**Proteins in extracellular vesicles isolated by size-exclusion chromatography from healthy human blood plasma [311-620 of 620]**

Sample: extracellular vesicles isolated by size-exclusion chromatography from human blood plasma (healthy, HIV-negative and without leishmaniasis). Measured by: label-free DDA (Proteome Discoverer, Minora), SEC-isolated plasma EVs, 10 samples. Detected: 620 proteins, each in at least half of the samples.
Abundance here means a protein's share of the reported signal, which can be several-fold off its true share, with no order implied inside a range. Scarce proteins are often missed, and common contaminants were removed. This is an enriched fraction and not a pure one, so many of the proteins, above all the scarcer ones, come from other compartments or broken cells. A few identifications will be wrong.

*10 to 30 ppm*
  APOM, Apolipoprotein M — annotated in: secreted
  ARPC1B, Actin-related protein 2/3 complex subunit 1B — annotated in: cytoplasm and cytoskeleton
  ARPC2, Actin-related protein 2/3 complex subunit 2 — annotated in: cytoplasm and cytoskeleton
  ATP5F1A, ATP synthase F(1) complex subunit alpha, mitochondrial — annotated in: mitochondrion and cell membrane
  AZGP1, Zinc-alpha-2-glycoprotein — annotated in: secreted
  BPGM, Bisphosphoglycerate mutase
  C1RL, Complement C1r subcomponent-like protein — annotated in: secreted
  C6, Complement component C6 — annotated in: secreted and target cell membrane
  C7, Complement component C7 — annotated in: secreted and target cell membrane
  CAPN1, Calpain-1 catalytic subunit — annotated in: cytoplasm and cell membrane
  CAST, Calpastatin
  CCL5, C-C motif chemokine 5 — annotated in: secreted
  CFAP53, Cilia- and flagella-associated protein 53 — annotated in: cytoplasm and cytoskeleton
  CHMP4B, Charged multivesicular body protein 4b — annotated in: cytoplasm and cytosol
  COLEC11, Collectin-11 — annotated in: secreted
  CSRP1, Cysteine and glycine-rich protein 1 — annotated in: nucleus
  CYFIP1, Cytoplasmic FMR1-interacting protein 1 — annotated in: cytoplasm and perinuclear region
  DBNL, Drebrin-like protein — annotated in: cytoplasm and cytoskeleton
  EHD1, EH domain-containing protein 1 — annotated in: recycling endosome membrane and early endosome membrane
  FBLN1, Fibulin-1 — annotated in: secreted and extracellular space
  G6PD, Glucose-6-phosphate 1-dehydrogenase — annotated in: cytoplasm and cytosol
  GDI2, Rab GDP dissociation inhibitor beta — annotated in: cytoplasm and membrane
  GLIPR2, Golgi-associated plant pathogenesis-related protein 1 — annotated in: Golgi
  GP5, Platelet glycoprotein V — annotated in: membrane
  HSP90AB1, Heat shock protein HSP 90-beta — annotated in: cytoplasm and melanosome
  HSPA9, Stress-70 protein, mitochondrial — annotated in: mitochondrion and nucleus
  IGHV3-35, Probable non-functional immunoglobulin heavy variable 3-35 — annotated in: secreted and cell membrane
  IGHV3-64D, Immunoglobulin heavy variable 3-64D — annotated in: secreted and cell membrane
  IGHV4-30-2, Immunoglobulin heavy variable 4-30-2 — annotated in: secreted and cell membrane
  IGKV1-16, Immunoglobulin kappa variable 1-16 — annotated in: secreted and cell membrane
  IGKV6-21, Immunoglobulin kappa variable 6-21 — annotated in: secreted and cell membrane
  MDH1, Malate dehydrogenase, cytoplasmic — annotated in: cytoplasm and cytosol
  NAP1L1, Nucleosome assembly protein 1-like 1 — annotated in: nucleus and melanosome
  NEXN, Nexilin — annotated in: cytoplasm and cytoskeleton
  NME1, Nucleoside diphosphate kinase A — annotated in: cytoplasm and nucleus
  NRGN, Neurogranin
  PGD, 6-phosphogluconate dehydrogenase, decarboxylating — annotated in: cytoplasm
  PPIB, Peptidyl-prolyl cis-trans isomerase B — annotated in: virion and endoplasmic reticulum
  PRDX6, Peroxiredoxin-6 — annotated in: cytoplasm and lysosome
  PRKAR1A, cAMP-dependent protein kinase type I-alpha regulatory subunit — annotated in: cell membrane
  PSMA6, Proteasome subunit alpha type-6 — annotated in: cytoplasm and nucleus
  PSMB4, Proteasome subunit beta type-4 — annotated in: cytoplasm and nucleus
  RAB11A, Ras-related protein Rab-11A — annotated in: cell membrane and endosome membrane
  RAB6B, Ras-related protein Rab-6B — annotated in: Golgi and endoplasmic reticulum
  RAB7A, Ras-related protein Rab-7a — annotated in: cytoplasmic vesicle and phagosome membrane
  RBP4, Retinol-binding protein 4 — annotated in: secreted
  RHAG, Ammonium transporter Rh type A — annotated in: membrane
  SEPTIN7, Septin-7 — annotated in: cytoplasm and chromosome
  SERPINA4, Kallistatin — annotated in: secreted
  SERPINA6, Corticosteroid-binding globulin — annotated in: secreted
  SERPINA7, Thyroxine-binding globulin — annotated in: secreted
  SERPINB1, Leukocyte elastase inhibitor — annotated in: secreted and cytoplasm
  STX7, Syntaxin-7 — annotated in: early endosome membrane
  TGM2, Protein-glutamine gamma-glutamyltransferase 2 — annotated in: cytoplasm and cytosol
  TMOD1, Tropomodulin-1 — annotated in: cytoplasm and cytoskeleton
  TXNL1, Thioredoxin-like protein 1 — annotated in: cytoplasm and nucleus
  WAS, Actin nucleation-promoting factor WAS — annotated in: cytoplasm and cytoskeleton

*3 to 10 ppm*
  ABI1, Abl interactor 1 — annotated in: cytoplasm and nucleus
  ACLY, ATP-citrate synthase — annotated in: cytoplasm and cytosol
  ACO2, Aconitate hydratase, mitochondrial — annotated in: mitochondrion
  ACTG1, Actin, cytoplasmic 2 — annotated in: cytoplasm and cytoskeleton
  AGT, Angiotensinogen — annotated in: secreted
  AHCY, Adenosylhomocysteinase — annotated in: cytoplasm and melanosome
  ALDOC, Fructose-bisphosphate aldolase C
  ANPEP, Aminopeptidase N — annotated in: cell membrane
  APMAP, Adipocyte plasma membrane-associated protein — annotated in: membrane
  ARF3, ADP-ribosylation factor 3 — annotated in: Golgi and cytoplasm
  ARHGAP45, Rho GTPase-activating protein 45 — annotated in: cytoplasm and cell projection
  ARPC3, Actin-related protein 2/3 complex subunit 3 — annotated in: cytoplasm and cytoskeleton
  ARPC4, Actin-related protein 2/3 complex subunit 4 — annotated in: cytoplasm and cytoskeleton
  ARPC5, Actin-related protein 2/3 complex subunit 5 — annotated in: cytoplasm and cytoskeleton
  ATP1A1, Sodium/potassium-transporting ATPase subunit alpha-1 — annotated in: cell membrane and basolateral cell membrane
  ATP2B4, Plasma membrane calcium-transporting ATPase 4 — annotated in: cell membrane and cell projection
  ATRN, Attractin — annotated in: cell membrane and secreted
  BASP1, Brain acid soluble protein 1 — annotated in: cell membrane and cell projection
  BCHE, Cholinesterase — annotated in: secreted
  BTK, Tyrosine-protein kinase BTK — annotated in: cytoplasm and cell membrane
  C2, Complement C2 — annotated in: secreted and cell surface
  C8A, Complement component C8 alpha chain — annotated in: secreted and target cell membrane
  C8B, Complement component C8 beta chain — annotated in: secreted and target cell membrane
  CAPZA2, F-actin-capping protein subunit alpha-2
  CCT2, T-complex protein 1 subunit beta — annotated in: cytoplasm
  CCT5, T-complex protein 1 subunit epsilon — annotated in: cytoplasm and cytoskeleton
  CCT8, T-complex protein 1 subunit theta — annotated in: cytoplasm and cytoskeleton
  CFHR1, Complement factor H-related protein 1 — annotated in: secreted
  CFHR2, Complement factor H-related protein 2 — annotated in: secreted
  CLDN5, Claudin-5 — annotated in: cell junction and tight junction
  CLIC1, Chloride intracellular channel protein 1 — annotated in: nucleus and cytoplasm
  CLIC4, Chloride intracellular channel protein 4 — annotated in: cytoplasm and cytoskeleton
  CNN2, Calponin-2
  COL1A1, Collagen alpha-1(I) chain — annotated in: secreted and extracellular space
  COL6A1, Collagen alpha-1(VI) chain — annotated in: secreted and extracellular space
  COL6A2, Collagen alpha-2(VI) chain — annotated in: secreted and extracellular space
  COLEC10, Collectin-10 — annotated in: secreted and Golgi
  DSTN, Destrin
  EEF1G, Elongation factor 1-gamma
  EMILIN1, EMILIN-1 — annotated in: secreted and extracellular space
  F12, Coagulation factor XII — annotated in: secreted
  FHL1, Four and a half LIM domains protein 1 — annotated in: cytoplasm and nucleus
  FLOT2, Flotillin-2 — annotated in: cell membrane and membrane
  FYB1, FYN-binding protein 1 — annotated in: cytoplasm and nucleus
  GANAB, Neutral alpha-glucosidase AB — annotated in: endoplasmic reticulum and Golgi
  GNAQ, Guanine nucleotide-binding protein G(q) subunit alpha — annotated in: cell membrane and Golgi
  GPLD1, Phosphatidylinositol-glycan-specific phospholipase D — annotated in: secreted
  GSTP1, Glutathione S-transferase P — annotated in: cytoplasm and mitochondrion
  HEG1, Protein HEG homolog 1 — annotated in: cell membrane and cell junction
  HGS, Hepatocyte growth factor-regulated tyrosine kinase substrate — annotated in: cytoplasm and early endosome membrane
  HSPA4, Heat shock 70 kDa protein 4 — annotated in: cytoplasm
  ICAM2, Intercellular adhesion molecule 2 — annotated in: membrane and cell projection
  IDH2, Isocitrate dehydrogenase [NADP], mitochondrial — annotated in: mitochondrion
  IGHV1-18, Immunoglobulin heavy variable 1-18 — annotated in: secreted and cell membrane
  IGHV1-3, Immunoglobulin heavy variable 1-3 — annotated in: secreted and cell membrane
  IGHV3-38, Probable non-functional immunoglobulin heavy variable 3-38 — annotated in: secreted and cell membrane
  IGHV3-43, Immunoglobulin heavy variable 3-43 — annotated in: secreted and cell membrane
  IGHV3-64, Immunoglobulin heavy variable 3-64 — annotated in: secreted and cell membrane
  IGHV3-66, Immunoglobulin heavy variable 3-66 — annotated in: secreted and cell membrane
  IGKV1-37, Probable non-functional immunoglobulinn kappa variable 1-37 — annotated in: secreted and cell membrane
  IGKV1-8, Immunoglobulin kappa variable 1-8 — annotated in: secreted and cell membrane
  IGLV2-23, Immunoglobulin lambda variable 2-23 — annotated in: secreted and cell membrane
  IGLV3-1, Immunoglobulin lambda variable 3-1 — annotated in: secreted and cell membrane
  IGLV7-43, Immunoglobulin lambda variable 7-43 — annotated in: secreted and cell membrane
  INF2, Inverted formin-2 — annotated in: cytoplasm and perinuclear region
  ITGA2, Integrin alpha-2 — annotated in: membrane
  LASP1, LIM and SH3 domain protein 1 — annotated in: cytoplasm and cell cortex
  LYN, Tyrosine-protein kinase Lyn — annotated in: cell membrane and nucleus
  MANF, Mesencephalic astrocyte-derived neurotrophic factor — annotated in: secreted and endoplasmic reticulum
  MAOB, Amine oxidase [flavin-containing] B — annotated in: mitochondrion
  MARCKS, Myristoylated alanine-rich C-kinase substrate — annotated in: cell membrane and cytoplasm
  MASP1, Mannan-binding lectin serine protease 1 — annotated in: secreted
  MYL6, Myosin light polypeptide 6
  MYL9, Myosin regulatory light polypeptide 9 — annotated in: cytoplasm and cytoskeleton
  P4HB, Protein disulfide-isomerase — annotated in: endoplasmic reticulum and melanosome
  PCBP1, Poly(rC)-binding protein 1 — annotated in: nucleus and cytoplasm
  PDE5A, cGMP-specific 3',5'-cyclic phosphodiesterase
  PDIA6, Protein disulfide-isomerase A6 — annotated in: endoplasmic reticulum and cell membrane
  PFKL, ATP-dependent 6-phosphofructokinase, liver type — annotated in: cytoplasm
  PGAM1, Phosphoglycerate mutase 1
  PHB2, Prohibitin-2 — annotated in: mitochondrion and cytoplasm
  PIP4K2A, Phosphatidylinositol 5-phosphate 4-kinase type-2 alpha — annotated in: cell membrane and nucleus
  PLA2G7, Platelet-activating factor acetylhydrolase — annotated in: secreted and extracellular space
  PRKCB, Protein kinase C beta type — annotated in: cytoplasm and nucleus
  PSMA3, Proteasome subunit alpha type-3 — annotated in: cytoplasm and nucleus
  PSMA4, Proteasome subunit alpha type-4 — annotated in: cytoplasm and nucleus
  PSMB1, Proteasome subunit beta type-1 — annotated in: cytoplasm and nucleus
  PSMB5, Proteasome subunit beta type-5 — annotated in: cytoplasm and nucleus
  PSMC2, 26S proteasome regulatory subunit 7 — annotated in: cytoplasm
  PSMD10, 26S proteasome non-ATPase regulatory subunit 10 — annotated in: cytoplasm and nucleus
  PSME1, Proteasome activator complex subunit 1
  PSTPIP2, Proline-serine-threonine phosphatase-interacting protein 2 — annotated in: cytoplasm and membrane
  PTPN11, Tyrosine-protein phosphatase non-receptor type 11 — annotated in: cytoplasm and nucleus
  PTPRJ, Receptor-type tyrosine-protein phosphatase eta — annotated in: cell membrane and cell projection
  PZP, Pregnancy zone protein — annotated in: secreted
  RAB10, Ras-related protein Rab-10 — annotated in: cytoplasmic vesicle membrane and Golgi
  RAB14, Ras-related protein Rab-14 — annotated in: recycling endosome and early endosome membrane
  RALA, Ras-related protein Ral-A — annotated in: cell membrane and cleavage furrow
  RALB, Ras-related protein Ral-B — annotated in: cell membrane and midbody
  RAN, GTP-binding nuclear protein Ran — annotated in: nucleus and cytoplasm
  RAP2B, Ras-related protein Rap-2b — annotated in: recycling endosome membrane
  RNH1, Ribonuclease inhibitor — annotated in: cytoplasm and nucleus
  SELP, P-selectin — annotated in: cell membrane
  SEPTIN6, Septin-6 — annotated in: cytoplasm and cytoskeleton
  SKAP2, Src kinase-associated phosphoprotein 2 — annotated in: cytoplasm
  SLC25A3, Solute carrier family 25 member 3 — annotated in: mitochondrion
  SLC29A1, Equilibrative nucleoside transporter 1 — annotated in: basolateral cell membrane and apical cell membrane
  SLC2A3, Solute carrier family 2, facilitated glucose transporter member 3 — annotated in: cell membrane and perikaryon
  SNAP23, Synaptosomal-associated protein 23 — annotated in: cell membrane and synapse
  SNCA, Alpha-synuclein — annotated in: cytoplasm and membrane
  SRGN, Serglycin — annotated in: cytoplasmic granule and cytolytic granule
  STIP1, Stress-induced-phosphoprotein 1 — annotated in: cytoplasm and nucleus
  SVEP1, Sushi, von Willebrand factor type A, EGF and pentraxin domain-containing protein 1 — annotated in: secreted and nucleus
  TALDO1, Transaldolase — annotated in: nucleus and cytoplasm
  TFRC, Transferrin receptor protein 1 — annotated in: cell membrane and melanosome
  TGFB1, Transforming growth factor beta-1 proprotein — annotated in: secreted and extracellular space
  TKT, Transketolase
  TPP2, Tripeptidyl-peptidase 2 — annotated in: cytoplasm and nucleus
  TUBA8, Tubulin alpha-8 chain — annotated in: cytoplasm and cytoskeleton
  TUBB4B, Tubulin beta-4B chain — annotated in: cytoplasm and cytoskeleton
  UBA1, Ubiquitin-like modifier-activating enzyme 1 — annotated in: cytoplasm and mitochondrion
  USP5, Ubiquitin carboxyl-terminal hydrolase 5 — annotated in: cytoplasm and stress granule
  VCAN, Versican core protein — annotated in: secreted and extracellular space
  VDAC1, Non-selective voltage-gated ion channel VDAC1 — annotated in: mitochondrion and cell membrane
  YWHAE, 14-3-3 protein epsilon — annotated in: nucleus and cytoplasm

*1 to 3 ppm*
  AK1, Adenylate kinase isoenzyme 1 — annotated in: cytoplasm
  ALOX12, Polyunsaturated fatty acid lipoxygenase ALOX12 — annotated in: cytoplasm and cytosol
  ANGPTL6, Angiopoietin-related protein 6 — annotated in: secreted
  ANXA11, Annexin A11 — annotated in: cytoplasm and melanosome
  ANXA3, Annexin A3
  ANXA4, Annexin A4 — annotated in: zymogen granule membrane
  ANXA7, Annexin A7
  APP, Amyloid-beta precursor protein — annotated in: cell membrane and membrane
  ARCN1, Coatomer subunit delta — annotated in: cytoplasm and Golgi
  ATIC, Bifunctional purine biosynthesis protein ATIC — annotated in: cytoplasm and cytosol
  ATP2A2, Sarcoplasmic/endoplasmic reticulum calcium ATPase 2 — annotated in: endoplasmic reticulum and sarcoplasmic reticulum membrane
  ATP6V1G1, V-type proton ATPase subunit G 1 — annotated in: apical cell membrane
  BAIAP2, BAR/IMD domain-containing adapter protein 2 — annotated in: cytoplasm and membrane
  BLVRA, Biliverdin reductase A — annotated in: cytoplasm and cytosol
  BLVRB, Flavin reductase (NADPH) — annotated in: cytoplasm
  C8G, Complement component C8 gamma chain — annotated in: secreted and target cell membrane
  CCT4, T-complex protein 1 subunit delta — annotated in: cytoplasm and melanosome
  CD59, CD59 glycoprotein — annotated in: cell membrane and secreted
  CD84, SLAM family member 5 — annotated in: cell membrane
  CDC37, Hsp90 co-chaperone Cdc37 — annotated in: cytoplasm
  CLINT1, Clathrin interactor 1 — annotated in: cytoplasm and perinuclear region
  CNDP2, Cytosolic non-specific dipeptidase — annotated in: cytoplasm
  COL1A2, Collagen alpha-2(I) chain — annotated in: secreted and extracellular space
  COMP, Cartilage oligomeric matrix protein — annotated in: secreted and extracellular space
  CRLF3, Cytokine receptor-like factor 3 — annotated in: cytoplasm
  CYB5R3, NADH-cytochrome b5 reductase 3 — annotated in: endoplasmic reticulum and mitochondrion
  DAPP1, Dual adapter for phosphotyrosine and 3-phosphotyrosine and 3-phosphoinositide — annotated in: cytoplasm and membrane
  DENR, Density-regulated protein — annotated in: cytoplasm
  DPYSL2, Dihydropyrimidinase-related protein 2 — annotated in: cytoplasm and cytosol
  DTD1, D-aminoacyl-tRNA deacylase 1 — annotated in: nucleus and cytoplasm
  EHD4, EH domain-containing protein 4 — annotated in: early endosome membrane and recycling endosome membrane
  ENDOD1, Endonuclease domain-containing 1 protein — annotated in: secreted
  ESD, S-formylglutathione hydrolase — annotated in: cytoplasm and cytoplasmic vesicle
  FABP5, Fatty acid-binding protein 5 — annotated in: cytoplasm and nucleus
  FKBP3, Peptidyl-prolyl cis-trans isomerase FKBP3 — annotated in: nucleus
  GCLM, Glutamate--cysteine ligase regulatory subunit
  GMPR, GMP reductase 1
  GP9, Platelet glycoprotein IX — annotated in: membrane
  GSR, Glutathione reductase, mitochondrial — annotated in: mitochondrion and cytoplasm
  HBG1, Hemoglobin subunit gamma-1
  HLA-C, HLA class I histocompatibility antigen, C alpha chain — annotated in: cell membrane and endoplasmic reticulum
  HPRT1, Hypoxanthine-guanine phosphoribosyltransferase — annotated in: cytoplasm
  IDH1, Isocitrate dehydrogenase [NADP] cytoplasmic — annotated in: cytoplasm and cytosol
  IGFALS, Insulin-like growth factor-binding protein complex acid labile subunit — annotated in: secreted and extracellular space
  IGHV1-46, Immunoglobulin heavy variable 1-46 — annotated in: secreted and cell membrane
  IGHV1-8, Immunoglobulin heavy variable 1-8 — annotated in: secreted and cell membrane
  IGLV1-36, Immunoglobulin lambda variable 1-36 — annotated in: secreted and cell membrane
  KIF2A, Kinesin-like protein KIF2A — annotated in: cytoplasm and cytoskeleton
  LAP3, Cytosol aminopeptidase — annotated in: cytoplasm
  LRP1, Prolow-density lipoprotein receptor-related protein 1 — annotated in: cell membrane and membrane
  LTF, Lactotransferrin — annotated in: secreted and cytoplasmic granule
  LYZ, Lysozyme C — annotated in: secreted
  MACF1, Microtubule-actin cross-linking factor 1, isoforms 1/2/3/4/5 — annotated in: cytoplasm and cytoskeleton
  MASP2, Mannan-binding lectin serine protease 2 — annotated in: secreted
  MDH2, Malate dehydrogenase, mitochondrial — annotated in: mitochondrion
  ME2, NAD-dependent malic enzyme, mitochondrial — annotated in: mitochondrion
  MYLK, Myosin light chain kinase, smooth muscle — annotated in: cytoplasm and cell projection
  NHERF1, Na(+)/H(+) exchange regulatory cofactor NHE-RF1 — annotated in: cytoplasm and apical cell membrane
  PDCD10, Programmed cell death protein 10 — annotated in: cytoplasm and Golgi
  PDCD6IP, Programmed cell death 6-interacting protein — annotated in: cytoplasm and cytosol
  PLTP, Phospholipid transfer protein — annotated in: secreted and nucleus
  PPIF, Peptidyl-prolyl cis-trans isomerase F, mitochondrial — annotated in: mitochondrion
  PPP1CA, Serine/threonine-protein phosphatase PP1-alpha catalytic subunit — annotated in: cytoplasm and nucleus
  PPP2R1A, Serine/threonine-protein phosphatase 2A 65 kDa regulatory subunit A alpha isoform — annotated in: cytoplasm and nucleus
  PRDX4, Peroxiredoxin-4 — annotated in: cytoplasm and endoplasmic reticulum
  PSMA2, Proteasome subunit alpha type-2 — annotated in: cytoplasm and nucleus
  PSMB6, Proteasome subunit beta type-6 — annotated in: cytoplasm and nucleus
  PSMB7, Proteasome subunit beta type-7 — annotated in: cytoplasm and nucleus
  PSMC3, 26S proteasome regulatory subunit 6A — annotated in: cytoplasm and nucleus
  PSMC6, 26S proteasome regulatory subunit 10B — annotated in: cytoplasm and nucleus
  PSMD2, 26S proteasome non-ATPase regulatory subunit 2
  PTGDS, Prostaglandin-H2 D-isomerase — annotated in: rough endoplasmic reticulum and nucleus
  PTGS1, Prostaglandin G/H synthase 1 — annotated in: microsome membrane and endoplasmic reticulum
  PTPRC, Receptor-type tyrosine-protein phosphatase C — annotated in: cell membrane and membrane raft
  QSOX1, Sulfhydryl oxidase 1 — annotated in: Golgi and secreted
  RAB5B, Ras-related protein Rab-5B — annotated in: cell membrane and early endosome membrane
  RAB8B, Ras-related protein Rab-8B — annotated in: cell membrane and cytoplasmic vesicle
  RPN1, Dolichyl-diphosphooligosaccharide--protein glycosyltransferase subunit 1 — annotated in: endoplasmic reticulum and melanosome
  S100A9, Protein S100-A9 — annotated in: secreted and cytoplasm
  SDCBP, Syntenin-1 — annotated in: cell junction and focal adhesion
  SELL, L-selectin — annotated in: cell membrane
  SEPTIN2, Septin-2 — annotated in: cytoplasm and cytoskeleton
  SLC9A9, Sodium/hydrogen exchanger 9 — annotated in: late endosome membrane and early endosome membrane
  STIM1, Stromal interaction molecule 1 — annotated in: cell membrane and endoplasmic reticulum
  STX4, Syntaxin-4 — annotated in: cell membrane and cell projection
  TGFBI, Transforming growth factor-beta-induced protein ig-h3 — annotated in: secreted and extracellular space
  THBS4, Thrombospondin-4 — annotated in: endoplasmic reticulum and sarcoplasmic reticulum
  TIMP1, Metalloproteinase inhibitor 1 — annotated in: secreted
  VDAC2, Non-selective voltage-gated ion channel VDAC2 — annotated in: mitochondrion and membrane
  XPO7, Exportin-7 — annotated in: cytoplasm and nucleus

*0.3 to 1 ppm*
  AARS1, Alanine--tRNA ligase, cytoplasmic — annotated in: cytoplasm and nucleus
  ACTR1A, Alpha-centractin — annotated in: cytoplasm and cytoskeleton
  AKR7A2, Aflatoxin B1 aldehyde reductase member 2 — annotated in: mitochondrion and Golgi
  ALDH16A1, Aldehyde dehydrogenase family 16 member A1
  ARRB1, Beta-arrestin-1 — annotated in: cytoplasm and nucleus
  ATP5PO, ATP synthase peripheral stalk subunit OSCP, mitochondrial — annotated in: mitochondrion
  DIAPH1, Protein diaphanous homolog 1 — annotated in: cell membrane and cell projection
  ECH1, Delta(3,5)-Delta(2,4)-dienoyl-CoA isomerase, mitochondrial — annotated in: mitochondrion and peroxisome
  EIF4E, Eukaryotic translation initiation factor 4E — annotated in: cytoplasm and p-body
  FKBP2, Peptidyl-prolyl cis-trans isomerase FKBP2 — annotated in: endoplasmic reticulum
  GGT2P, Inactive glutathione hydrolase 2 — annotated in: cytoplasm and perinuclear region
  GNAI3, Guanine nucleotide-binding protein G(i) subunit alpha-3 — annotated in: cytoplasm and cell membrane
  GNB4, Guanine nucleotide-binding protein subunit beta-4
  IGKV2D-30, Immunoglobulin kappa variable 2D-30 — annotated in: secreted and cell membrane
  IGLV4-60, Immunoglobulin lambda variable 4-60 — annotated in: secreted and cell membrane
  KCTD12, BTB/POZ domain-containing protein KCTD12 — annotated in: presynaptic cell membrane and postsynaptic cell membrane
  LRRFIP2, Leucine-rich repeat flightless-interacting protein 2
  MAPRE2, Microtubule-associated protein RP/EB family member 2 — annotated in: cytoplasm and cytoskeleton
  MARCKSL1, MARCKS-related protein — annotated in: cytoplasm and cytoskeleton
  MLEC, Malectin — annotated in: endoplasmic reticulum
  MME, Neprilysin — annotated in: cell membrane
  NAP1L4, Nucleosome assembly protein 1-like 4 — annotated in: nucleus and cytoplasm
  PSMD11, 26S proteasome non-ATPase regulatory subunit 11 — annotated in: nucleus and cytoplasm
  RAB1C, Putative Ras-related protein Rab-1C — annotated in: membrane and cytoplasm
  RAB8A, Ras-related protein Rab-8A — annotated in: cell membrane and Golgi
  RAP1A, Ras-related protein Rap-1A — annotated in: cell membrane and cytoplasm
  RELN, Reelin — annotated in: secreted and extracellular space
  SELENBP1, Methanethiol oxidase — annotated in: nucleus and cytoplasm
  SERPINB6, Serpin B6 — annotated in: cytoplasm
  SYNM, Synemin — annotated in: cytoplasm and cytoskeleton
  TST, Thiosulfate sulfurtransferase — annotated in: mitochondrion
  USP14, Ubiquitin carboxyl-terminal hydrolase 14 — annotated in: cytoplasm and cell membrane

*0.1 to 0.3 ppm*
  CD63, CD63 antigen — annotated in: cell membrane and lysosome
  HGFAC, Hepatocyte growth factor activator serine protease — annotated in: secreted
  IGHV1-24, Immunoglobulin heavy variable 1-24 — annotated in: secreted and cell membrane
  IGHV2-70, Immunoglobulin heavy variable 2-70 — annotated in: secreted and cell membrane
  LIMA1, LIM domain and actin-binding protein 1 — annotated in: cytoplasm and cell junction
  PDLIM7, PDZ and LIM domain protein 7 — annotated in: cytoplasm and cytoskeleton